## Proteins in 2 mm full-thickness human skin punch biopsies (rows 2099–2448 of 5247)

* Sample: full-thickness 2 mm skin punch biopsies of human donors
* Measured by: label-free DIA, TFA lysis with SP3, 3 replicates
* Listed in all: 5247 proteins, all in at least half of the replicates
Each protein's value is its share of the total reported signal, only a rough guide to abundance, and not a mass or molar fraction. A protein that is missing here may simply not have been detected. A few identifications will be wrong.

Rank,Gene,Description,Abundance (ppm),Detected in
2099,GOLGB1,Golgin subfamily B member 1,37,3/3
2100,TBCD,Tubulin-specific chaperone D,37,3/3
2101,DCLK1,Serine/threonine-protein kinase DCLK1,37,3/3
2102,TOR1AIP1,Torsin-1A-interacting protein 1,37,3/3
2103,AKAP12,A-kinase anchor protein 12,37,3/3
2104,HARS1,"Histidine--tRNA ligase, cytoplasmic",37,3/3
2105,TSR1,Pre-rRNA-processing protein TSR1 homolog,37,3/3
2106,ATAD3A,ATPase family AAA domain-containing protein 3A,37,3/3
2107,PMEL,Melanocyte protein PMEL,37,3/3
2108,PI16,Peptidase inhibitor 16,37,3/3
2109,SPTLC1,Serine palmitoyltransferase 1,37,3/3
2110,ZSWIM8,Zinc finger SWIM domain-containing protein 8,37,3/3
2111,PSMD10,26S proteasome non-ATPase regulatory subunit 10,37,3/3
2112,SRPRA,Signal recognition particle receptor subunit alpha,37,3/3
2113,APOC2,Apolipoprotein C-II,37,3/3
2114,ANG,Angiogenin,37,3/3
2115,NDUFS7,"NADH dehydrogenase [ubiquinone] iron-sulfur protein 7, mitochondrial",37,3/3
2116,AGT,Angiotensinogen,37,3/3
2117,VPS25,Vacuolar protein-sorting-associated protein 25,37,3/3
2118,APTX,Aprataxin,37,3/3
2119,COPG2,Coatomer subunit gamma-2,36,3/3
2120,GYG1,Glycogenin-1,36,3/3
2121,UFC1,Ubiquitin-fold modifier-conjugating enzyme 1,36,3/3
2122,NMT1,Glycylpeptide N-tetradecanoyltransferase 1,36,3/3
2123,CNOT1,CCR4-NOT transcription complex subunit 1,36,3/3
2124,CROCC,Rootletin,36,3/3
2125,TOP2B,DNA topoisomerase 2-beta,36,3/3
2126,TJP2,Tight junction protein 2,36,3/3
2127,TCERG1,Transcription elongation regulator 1,36,3/3
2128,ENTPD1,Ectonucleoside triphosphate diphosphohydrolase 1,36,3/3
2129,EXOC3,Exocyst complex component 3,36,3/3
2130,PTBP3,Polypyrimidine tract-binding protein 3,36,3/3
2131,C11orf54,Ester hydrolase C11orf54,36,3/3
2132,NDUFC2,NADH dehydrogenase [ubiquinone] 1 subunit C2,36,3/3
2133,SRSF5,Serine/arginine-rich splicing factor 5,36,3/3
2134,YARS1,"Tyrosine--tRNA ligase, cytoplasmic",36,3/3
2135,UAP1L1,UDP-N-acetylhexosamine pyrophosphorylase-like protein 1,36,3/3
2136,ATG3,Ubiquitin-like-conjugating enzyme ATG3,36,3/3
2137,APLF,Aprataxin and PNK-like factor,36,2/3
2138,COL16A1,Collagen alpha-1(XVI) chain,36,3/3
2139,CTNNBL1,Beta-catenin-like protein 1,36,3/3
2140,XPOT,Exportin-T,36,3/3
2141,S100A9,Protein S100-A9,36,3/3
2142,PFN2,Profilin-2,36,3/3
2143,DCUN1D1,DCN1-like protein 1,36,3/3
2144,ABCF1,ATP-binding cassette sub-family F member 1,36,3/3
2145,EML1,Echinoderm microtubule-associated protein-like 1,36,3/3
2146,MICAL1,[F-actin]-monooxygenase MICAL1,36,3/3
2147,GORASP2,Golgi reassembly-stacking protein 2,36,3/3
2148,GAA,Lysosomal alpha-glucosidase,36,3/3
2149,NIPSNAP3A,Protein NipSnap homolog 3A,35,3/3
2150,PRRC1,Protein PRRC1,35,3/3
2151,GMPPA,Mannose-1-phosphate guanylyltransferase regulatory subunit alpha,35,3/3
2152,PRPS2,Ribose-phosphate pyrophosphokinase 2,35,3/3
2153,ETF1,Eukaryotic peptide chain release factor subunit 1,35,3/3
2154,CASP7,Caspase-7,35,3/3
2155,EIF3J,Eukaryotic translation initiation factor 3 subunit J,35,3/3
2156,MTA3,Metastasis-associated protein MTA3,35,3/3
2157,NCBP2,Nuclear cap-binding protein subunit 2,35,3/3
2158,SULT1A1,Sulfotransferase 1A1,35,3/3
2159,MAMDC2,MAM domain-containing protein 2,35,3/3
2160,UBE2G2,Ubiquitin-conjugating enzyme E2 G2,35,3/3
2161,DMD,Dystrophin,35,3/3
2162,PRCP,Lysosomal Pro-X carboxypeptidase,35,3/3
2163,GMPS,GMP synthase [glutamine-hydrolyzing],35,3/3
2164,PSME3,Proteasome activator complex subunit 3,35,3/3
2165,PLAA,Phospholipase A-2-activating protein,35,3/3
2166,SLC25A22,Mitochondrial glutamate carrier 1,35,3/3
2167,VWA5A,von Willebrand factor A domain-containing protein 5A,35,3/3
2168,NEK7,Serine/threonine-protein kinase Nek7,35,3/3
2169,PLBD2,Putative phospholipase B-like 2,35,3/3
2170,ITPR3,"Inositol 1,4,5-trisphosphate-gated calcium channel ITPR3",35,3/3
2171,SPTB,"Spectrin beta chain, erythrocytic",35,3/3
2172,ACAP2,"Arf-GAP with coiled-coil, ANK repeat and PH domain-containing protein 2",35,3/3
2173,P4HA2,Prolyl 4-hydroxylase subunit alpha-2,35,3/3
2174,DNAJC5,DnaJ homolog subfamily C member 5,35,3/3
2175,NUP58,Nucleoporin p58/p45,35,3/3
2176,CCAR2,Cell cycle and apoptosis regulator protein 2,35,3/3
2177,ERO1A,ERO1-like protein alpha,35,3/3
2178,FAM98B,Protein FAM98B,35,3/3
2179,KLK5,Kallikrein-5,34,3/3
2180,PPP1R12A,Protein phosphatase 1 regulatory subunit 12A,34,3/3
2181,NIT1,Deaminated glutathione amidase,34,3/3
2182,SACM1L,Phosphatidylinositol-3-phosphatase SAC1,34,3/3
2183,UBXN1,UBX domain-containing protein 1,34,3/3
2184,LAMTOR1,Ragulator complex protein LAMTOR1,34,3/3
2185,PPIH,Peptidyl-prolyl cis-trans isomerase H,34,3/3
2186,SLC35F6,Solute carrier family 35 member F6,34,3/3
2187,QPCT,Glutaminyl-peptide cyclotransferase,34,3/3
2188,ENAH,Protein enabled homolog,34,3/3
2189,APPL1,DCC-interacting protein 13-alpha,34,3/3
2190,MBNL1,Muscleblind-like protein 1,34,3/3
2191,KRT3,"Keratin, type II cytoskeletal 3",34,3/3
2192,DDX19B,ATP-dependent RNA helicase DDX19B,34,3/3
2193,DMXL1,DmX-like protein 1,34,3/3
2194,ADRM1,Proteasomal ubiquitin receptor ADRM1,34,3/3
2195,SERPINB10,Serpin B10,34,2/3
2196,NDUFA2,NADH dehydrogenase [ubiquinone] 1 alpha subcomplex subunit 2,34,3/3
2197,STMN1,Stathmin,34,3/3
2198,RELA,Transcription factor p65,34,3/3
2199,EGFR,Epidermal growth factor receptor,34,3/3
2200,GMPPB,Mannose-1-phosphate guanylyltransferase catalytic subunit beta,34,3/3
2201,CD74,HLA class II histocompatibility antigen gamma chain,34,3/3
2202,SWAP70,Switch-associated protein 70,34,3/3
2203,UBA6,Ubiquitin-like modifier-activating enzyme 6,34,3/3
2204,IDH3G,"Isocitrate dehydrogenase [NAD] subunit gamma, mitochondrial",34,3/3
2205,CSPG4,Chondroitin sulfate proteoglycan 4,34,3/3
2206,NDUFB3,NADH dehydrogenase [ubiquinone] 1 beta subcomplex subunit 3,34,3/3
2207,TSTD1,Thiosulfate:glutathione sulfurtransferase,34,3/3
2208,NDUFS4,"NADH dehydrogenase [ubiquinone] iron-sulfur protein 4, mitochondrial",34,3/3
2209,MTCH1,Mitochondrial carrier homolog 1,34,3/3
2210,CBX5,Chromobox protein homolog 5,33,3/3
2211,MOB1B/MOB1A,MOB kinase activator 1B,33,3/3
2212,CC2D1A,Coiled-coil and C2 domain-containing protein 1A,33,3/3
2213,DNAJC7,DnaJ homolog subfamily C member 7,33,3/3
2214,PPP1R7,Protein phosphatase 1 regulatory subunit 7,33,3/3
2215,MAB21L4,Protein mab-21-like 4,33,3/3
2216,CAMK1D,Calcium/calmodulin-dependent protein kinase type 1D,33,3/3
2217,DAG1,Dystroglycan 1,33,3/3
2218,DRG2,Developmentally-regulated GTP-binding protein 2,33,3/3
2219,NAA20,N-alpha-acetyltransferase 20,33,3/3
2220,PBDC1,Protein PBDC1,33,3/3
2221,DEGS1,Sphingolipid delta(4)-desaturase DES1,33,3/3
2222,FKBP5,Peptidyl-prolyl cis-trans isomerase FKBP5,33,3/3
2223,DSC2,Desmocollin-2,33,3/3
2224,LTBP4,Latent-transforming growth factor beta-binding protein 4,33,3/3
2225,TPR,Nucleoprotein TPR,33,3/3
2226,PTK6,Protein-tyrosine kinase 6,33,3/3
2227,ZC3HAV1,Zinc finger CCCH-type antiviral protein 1,33,3/3
2228,KDSR,3-ketodihydrosphingosine reductase,33,3/3
2229,EIF4E2,Eukaryotic translation initiation factor 4E type 2,33,3/3
2230,SNW1,SNW domain-containing protein 1,33,3/3
2231,SLC25A20,Mitochondrial carnitine/acylcarnitine carrier protein,33,3/3
2232,TMEM205,Transmembrane protein 205,33,3/3
2233,HSPBP1,Hsp70-binding protein 1,33,3/3
2234,CSNK2A2,Casein kinase II subunit alpha',33,3/3
2235,EFR3A,Protein EFR3 homolog A,33,3/3
2236,RAB28,Ras-related protein Rab-28,33,3/3
2237,SEC63,Translocation protein SEC63 homolog,33,3/3
2238,COPZ1,Coatomer subunit zeta-1,33,3/3
2239,DNAJA2,DnaJ homolog subfamily A member 2,33,3/3
2240,AP1M1,AP-1 complex subunit mu-1,33,3/3
2241,MAPRE2,Microtubule-associated protein RP/EB family member 2,33,3/3
2242,HLA-DPA1,"HLA class II histocompatibility antigen, DP alpha 1 chain",32,3/3
2243,DUSP14,Dual specificity protein phosphatase 14,32,3/3
2244,DDX47,Probable ATP-dependent RNA helicase DDX47,32,3/3
2245,OCIAD1,OCIA domain-containing protein 1,32,3/3
2246,DPM1,Dolichol-phosphate mannosyltransferase subunit 1,32,3/3
2247,TTC1,Tetratricopeptide repeat protein 1,32,3/3
2248,SUMO1,Small ubiquitin-related modifier 1,32,3/3
2249,EIF2AK2,"Interferon-induced, double-stranded RNA-activated protein kinase",32,3/3
2250,UQCRQ,Cytochrome b-c1 complex subunit 8,32,3/3
2251,SREK1,Splicing regulatory glutamine/lysine-rich protein 1,32,3/3
2252,NCKIPSD,NCK-interacting protein with SH3 domain,32,3/3
2253,CAB39L,Calcium-binding protein 39-like,32,3/3
2254,C1S,Complement C1s subcomponent,32,3/3
2255,VCPIP1,Deubiquitinating protein VCPIP1,32,3/3
2256,NDUFA12,NADH dehydrogenase [ubiquinone] 1 alpha subcomplex subunit 12,32,3/3
2257,HM13,Signal peptide peptidase,32,3/3
2258,SF3B5,Splicing factor 3B subunit 5,32,3/3
2259,SDR9C7,Short-chain dehydrogenase/reductase family 9C member 7,32,3/3
2260,RMDN1,Regulator of microtubule dynamics protein 1,32,3/3
2261,NAXD,ATP-dependent (S)-NAD(P)H-hydrate dehydratase,32,3/3
2262,DNM1L,Dynamin-1-like protein,32,3/3
2263,NDUFA6,NADH dehydrogenase [ubiquinone] 1 alpha subcomplex subunit 6,32,3/3
2264,RWDD4,RWD domain-containing protein 4,32,3/3
2265,CPN2,Carboxypeptidase N subunit 2,32,3/3
2266,SH3D19,SH3 domain-containing protein 19,32,3/3
2267,BOLA2,BolA-like protein 2,32,3/3
2268,LY6G6C,Lymphocyte antigen 6 complex locus protein G6c,32,3/3
2269,MAP2K2,Dual specificity mitogen-activated protein kinase kinase 2,32,3/3
2270,MT-ATP6,ATP synthase F(0) complex subunit a,32,3/3
2271,TBC1D10B,TBC1 domain family member 10B,32,3/3
2272,PPM1F,Protein phosphatase 1F,32,3/3
2273,COL28A1,Collagen alpha-1(XXVIII) chain,32,3/3
2274,ITPR2,"Inositol 1,4,5-trisphosphate-gated calcium channel ITPR2",31,3/3
2275,CADM1,Cell adhesion molecule 1,31,3/3
2276,NFKB1,Nuclear factor NF-kappa-B p105 subunit,31,3/3
2277,NID2,Nidogen-2,31,3/3
2278,GPT,Alanine aminotransferase 1,31,3/3
2279,MRC2,C-type mannose receptor 2,31,3/3
2280,SGSH,N-sulphoglucosamine sulphohydrolase,31,3/3
2281,KLC1,Kinesin light chain 1,31,3/3
2282,COPE,Coatomer subunit epsilon,31,3/3
2283,RBM25,RNA-binding protein 25,31,3/3
2284,UBA3,NEDD8-activating enzyme E1 catalytic subunit,31,3/3
2285,PSMB10,Proteasome subunit beta type-10,31,3/3
2286,DCPS,m7GpppX diphosphatase,31,3/3
2287,FAM83B,Protein FAM83B,31,3/3
2288,MCTS1,Malignant T-cell-amplified sequence 1,31,3/3
2289,C4BPA,C4b-binding protein alpha chain,31,3/3
2290,AGFG1,Arf-GAP domain and FG repeat-containing protein 1,31,3/3
2291,ACLY,ATP-citrate synthase,31,3/3
2292,RMDN3,Regulator of microtubule dynamics protein 3,31,3/3
2293,FAHD2A,"Oxaloacetate tautomerase FAHD2A, mitochondrial",31,3/3
2294,NENF,Neudesin,31,3/3
2295,UMPS,Uridine 5'-monophosphate synthase,31,3/3
2296,CHMP3,Charged multivesicular body protein 3,31,3/3
2297,SVIL,Supervillin,31,3/3
2298,RRP1B,Ribosomal RNA processing protein 1 homolog B,31,3/3
2299,LETM1,Mitochondrial proton/calcium exchanger protein,31,3/3
2300,ALOX5AP,Arachidonate 5-lipoxygenase-activating protein,31,3/3
2301,GIGYF2,GRB10-interacting GYF protein 2,31,3/3
2302,CACYBP,Calcyclin-binding protein,31,3/3
2303,METTL3,N(6)-adenosine-methyltransferase catalytic subunit METTL3,31,3/3
2304,VPS4A,Vacuolar protein sorting-associated protein 4A,31,3/3
2305,XPNPEP1,Xaa-Pro aminopeptidase 1,31,3/3
2306,ATP13A1,Endoplasmic reticulum transmembrane helix translocase,31,3/3
2307,HAGH,"Hydroxyacylglutathione hydrolase, mitochondrial",31,3/3
2308,NUCB2,Nucleobindin-2,31,3/3
2309,RAB27B,Ras-related protein Rab-27B,31,3/3
2310,TIAL1,Nucleolysin TIAR,31,3/3
2311,CAMK2D,Calcium/calmodulin-dependent protein kinase type II subunit delta,31,3/3
2312,GRHL1,Grainyhead-like protein 1 homolog,31,3/3
2313,COPS2,COP9 signalosome complex subunit 2,31,3/3
2314,USP16,Ubiquitin carboxyl-terminal hydrolase 16,31,3/3
2315,PDPR,"Pyruvate dehydrogenase phosphatase regulatory subunit, mitochondrial",30,3/3
2316,FUBP3,Far upstream element-binding protein 3,30,3/3
2317,MTAP,S-methyl-5'-thioadenosine phosphorylase,30,3/3
2318,TMX4,Thioredoxin-related transmembrane protein 4,30,3/3
2319,CPT2,"Carnitine O-palmitoyltransferase 2, mitochondrial",30,3/3
2320,SF3A2,Splicing factor 3A subunit 2,30,3/3
2321,NAE1,NEDD8-activating enzyme E1 regulatory subunit,30,3/3
2322,PNN,Pinin,30,3/3
2323,CPA4,Carboxypeptidase A4,30,3/3
2324,PMPCA,Mitochondrial-processing peptidase subunit alpha,30,3/3
2325,CLYBL,"Citramalyl-CoA lyase, mitochondrial",30,3/3
2326,LSM6,U6 snRNA-associated Sm-like protein LSm6,30,3/3
2327,CDCP1,CUB domain-containing protein 1,30,3/3
2328,UNC45A,Protein unc-45 homolog A,30,3/3
2329,NME3,Nucleoside diphosphate kinase 3,30,3/3
2330,NOTCH2,Neurogenic locus notch homolog protein 2,30,3/3
2331,ARL3,ADP-ribosylation factor-like protein 3,30,3/3
2332,SF3B6,Splicing factor 3B subunit 6,30,3/3
2333,GOLGA3,Golgin subfamily A member 3,30,3/3
2334,RAD50,DNA repair protein RAD50,30,3/3
2335,VWF,von Willebrand factor,30,3/3
2336,CHMP5,Charged multivesicular body protein 5,30,3/3
2337,TINAGL1,Tubulointerstitial nephritis antigen-like,30,3/3
2338,RAB3GAP2,Rab3 GTPase-activating protein non-catalytic subunit,30,3/3
2339,ARL6IP6,ADP-ribosylation factor-like protein 6-interacting protein 6,30,3/3
2340,VPS11,Vacuolar protein sorting-associated protein 11 homolog,30,3/3
2341,NCOA5,Nuclear receptor coactivator 5,30,3/3
2342,PSPC1,Paraspeckle component 1,30,3/3
2343,SMARCA5,SWI/SNF-related matrix-associated actin-dependent regulator of chromatin subfamily A member 5,30,3/3
2344,TACO1,Translational activator of cytochrome c oxidase 1,30,3/3
2345,EEFSEC,Selenocysteine-specific elongation factor,30,3/3
2346,LGMN,Legumain,30,3/3
2347,ARSA,Arylsulfatase A,30,3/3
2348,CD81,CD81 antigen,30,3/3
2349,IPO9,Importin-9,30,3/3
2350,ENDOU,Uridylate-specific endoribonuclease,30,3/3
2351,SURF4,Surfeit locus protein 4,30,3/3
2352,ACAA1,"3-ketoacyl-CoA thiolase, peroxisomal",30,3/3
2353,ZC3H15,Zinc finger CCCH domain-containing protein 15,30,3/3
2354,TNPO2,Transportin-2,30,3/3
2355,NDUFA5,NADH dehydrogenase [ubiquinone] 1 alpha subcomplex subunit 5,29,3/3
2356,TOP1,DNA topoisomerase 1,29,3/3
2357,PPM1G,Protein phosphatase 1G,29,3/3
2358,ATP5MJ,"ATP synthase F(0) complex subunit j, mitochondrial",29,3/3
2359,NUDCD2,NudC domain-containing protein 2,29,3/3
2360,ACACA,Acetyl-CoA carboxylase 1,29,3/3
2361,LGALS8,Galectin-8,29,3/3
2362,GRWD1,Glutamate-rich WD repeat-containing protein 1,29,3/3
2363,DDI2,Protein DDI1 homolog 2,29,3/3
2364,NDUFA4L2,NADH dehydrogenase [ubiquinone] 1 alpha subcomplex subunit 4-like 2,29,3/3
2365,PPME1,Protein phosphatase methylesterase 1,29,3/3
2366,MACROD1,ADP-ribose glycohydrolase MACROD1,29,3/3
2367,KPNA4,Importin subunit alpha-3,29,3/3
2368,PALM,Paralemmin-1,29,3/3
2369,TNPO1,Transportin-1,29,3/3
2370,SNCG,Gamma-synuclein,29,3/3
2371,CYB5B,Cytochrome b5 type B,29,3/3
2372,RAB11FIP5,Rab11 family-interacting protein 5,29,3/3
2373,DDX23,Probable ATP-dependent RNA helicase DDX23,29,3/3
2374,JCHAIN,Immunoglobulin J chain,29,3/3
2375,ANK1,Ankyrin-1,29,3/3
2376,LMCD1,LIM and cysteine-rich domains protein 1,29,3/3
2377,ANK2,Ankyrin-2,29,3/3
2378,ITGA3,Integrin alpha-3,29,3/3
2379,IRF2BP2,Interferon regulatory factor 2-binding protein 2,29,3/3
2380,GOLGA2,Golgin subfamily A member 2,29,3/3
2381,SPCS2,Signal peptidase complex subunit 2,29,3/3
2382,RTCA,RNA 3'-terminal phosphate cyclase,29,3/3
2383,GYS1,"Glycogen [starch] synthase, muscle",29,3/3
2384,SPARC,SPARC,29,3/3
2385,NCBP3,Nuclear cap-binding protein subunit 3,28,3/3
2386,SMARCE1,SWI/SNF-related matrix-associated actin-dependent regulator of chromatin subfamily E member 1,28,3/3
2387,STRN3,Striatin-3,28,3/3
2388,LIX1L,LIX1-like protein,28,3/3
2389,ISOC2,Isochorismatase domain-containing protein 2,28,3/3
2390,DDX51,ATP-dependent RNA helicase DDX51,28,2/3
2391,SF3B4,Splicing factor 3B subunit 4,28,3/3
2392,SRP72,Signal recognition particle subunit SRP72,28,3/3
2393,NFIX,Nuclear factor 1 X-type,28,3/3
2394,MTSS2,Protein MTSS 2,28,3/3
2395,HLA-DQB1,"HLA class II histocompatibility antigen, DQ beta 1 chain",28,3/3
2396,YTHDF2,YTH domain-containing family protein 2,28,3/3
2397,JAK1,Tyrosine-protein kinase JAK1,28,3/3
2398,MCM5,DNA replication licensing factor MCM5,28,3/3
2399,APOM,Apolipoprotein M,28,3/3
2400,ITPA,Inosine triphosphate pyrophosphatase,28,3/3
2401,ATP6V0A1,V-type proton ATPase 116 kDa subunit a 1,28,3/3
2402,ECHDC3,"Enoyl-CoA hydratase domain-containing protein 3, mitochondrial",28,3/3
2403,PPP2R5A,Serine/threonine-protein phosphatase 2A 56 kDa regulatory subunit alpha isoform,28,3/3
2404,TXNRD2,"Thioredoxin reductase 2, mitochondrial",28,3/3
2405,MAGOH/MAGOHB,Protein mago nashi homolog,28,3/3
2406,HMGCS2,"Hydroxymethylglutaryl-CoA synthase, mitochondrial",28,3/3
2407,NEGR1,Neuronal growth regulator 1,28,3/3
2408,UBE2M,NEDD8-conjugating enzyme Ubc12,28,3/3
2409,RAD21,Double-strand-break repair protein rad21 homolog,28,3/3
2410,INPP1,Inositol polyphosphate 1-phosphatase,28,3/3
2411,AP1G1,AP-1 complex subunit gamma-1,28,3/3
2412,AASDHPPT,L-aminoadipate-semialdehyde dehydrogenase-phosphopantetheinyl transferase,28,3/3
2413,CLIC2,Chloride intracellular channel protein 2,28,3/3
2414,IGF2R,Cation-independent mannose-6-phosphate receptor,28,3/3
2415,NOMO3/NOMO2,BOS complex subunit NOMO3,28,3/3
2416,UCHL5,Ubiquitin carboxyl-terminal hydrolase isozyme L5,28,3/3
2417,NDUFS5,NADH dehydrogenase [ubiquinone] iron-sulfur protein 5,28,3/3
2418,NT5E,5'-nucleotidase,28,3/3
2419,DNAJB6,DnaJ homolog subfamily B member 6,28,3/3
2420,PPP4R1,Serine/threonine-protein phosphatase 4 regulatory subunit 1,28,3/3
2421,NIPBL,Nipped-B-like protein,28,3/3
2422,PAWR,PRKC apoptosis WT1 regulator protein,28,3/3
2423,ATP1B1,Sodium/potassium-transporting ATPase subunit beta-1,28,3/3
2424,NFU1,"NFU1 iron-sulfur cluster scaffold homolog, mitochondrial",28,3/3
2425,PRMT5,Protein arginine N-methyltransferase 5,27,3/3
2426,TOM1L2,TOM1-like protein 2,27,3/3
2427,ITGA7,Integrin alpha-7,27,3/3
2428,ZC3H11A,Zinc finger CCCH domain-containing protein 11A,27,3/3
2429,PLEKHA5,Pleckstrin homology domain-containing family A member 5,27,3/3
2430,SCFD1,Sec1 family domain-containing protein 1,27,3/3
2431,S100B,Protein S100-B,27,3/3
2432,ASL,Argininosuccinate lyase,27,3/3
2433,UBL4A,Ubiquitin-like protein 4A,27,3/3
2434,TPM1,Tropomyosin alpha-1 chain,27,3/3
2435,ACADS,"Short-chain specific acyl-CoA dehydrogenase, mitochondrial",27,3/3
2436,CCDC43,Coiled-coil domain-containing protein 43,27,3/3
2437,KIAA1671,Uncharacterized protein KIAA1671,27,3/3
2438,PTER,N-acetyltaurine hydrolase,27,3/3
2439,CREB1,Cyclic AMP-responsive element-binding protein 1,27,3/3
2440,GRIPAP1,GRIP1-associated protein 1,27,3/3
2441,LNPK,Endoplasmic reticulum junction formation protein lunapark,27,3/3
2442,WDR13,WD repeat-containing protein 13,27,3/3
2443,CD14,Monocyte differentiation antigen CD14,27,3/3
2444,FNTB,Protein farnesyltransferase subunit beta,27,3/3
2445,POGLUT1,Protein O-glucosyltransferase 1,27,3/3
2446,EIF1,Eukaryotic translation initiation factor 1,27,3/3
2447,GALK1,Galactokinase,27,3/3
2448,MRPL23,Large ribosomal subunit protein uL23m,27,3/3